**Bacillus subtilis menC (o-succinylbenzoate synthase)**

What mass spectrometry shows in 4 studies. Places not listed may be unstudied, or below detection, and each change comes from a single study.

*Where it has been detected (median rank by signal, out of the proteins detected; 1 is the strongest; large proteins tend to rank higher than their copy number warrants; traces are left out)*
• spores and germinating cells; no. 960 of 1500 (1 study)
• cultured cells; no. 1200 of 2200 (1 study)
• pellicle biofilm; no. 1400 of 2500 (1 study)

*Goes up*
• 3% ethanol (60 min) vs untreated, in rsbRA/rsbS stop-codon strain [Bacillus subtilis PY79 cells with stop codons in rsbRA and rsbS and deletion of other stressosome components]: 1.6× (n=3)
• 15 min at 54 °C vs before heat shock, wild type [Bacillus subtilis cultures grown in LB medium at 37 °C]: 2.6× (n=3)
• 30 min at 54 °C vs before heat shock, wild type [Bacillus subtilis cultures grown in LB medium at 37 °C]: 3.3× (n=3)
• 60 min at 54 °C vs before heat shock, wild type [Bacillus subtilis cultures grown in LB medium at 37 °C]: 2.3× (n=3)
• 60 min at 54 °C vs before heat shock, ymcA deletion [Bacillus subtilis cultures grown in LB medium at 37 °C]: 3.6× (n=3)
• transition phase vs late exponential phase, ymcA deletion [Bacillus subtilis 168 cells grown in LB]: 1.7× (n=4)